## Bos taurus Maleylacetoacetate isomerase (GSTZ1)

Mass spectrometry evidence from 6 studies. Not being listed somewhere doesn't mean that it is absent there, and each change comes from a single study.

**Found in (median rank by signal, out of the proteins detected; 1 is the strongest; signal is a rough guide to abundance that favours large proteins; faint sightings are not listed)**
- kidney; rank 530 of 5200 (1 study)
- sperm; rank 1400 of 2500 (1 study)
- submandibular gland; rank 1600 of 3100 (1 study)
- anterior pituitary; rank 1900 of 3800 (1 study)
- arcuate nucleus; rank 2900 of 4300 (1 study)

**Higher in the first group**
- primary bovine myoblast lines derived from skeletal muscle and expanded in culture; conventional differentiation medium vs undifferentiated myoblasts in myoblast medium: 2.4× (n=2)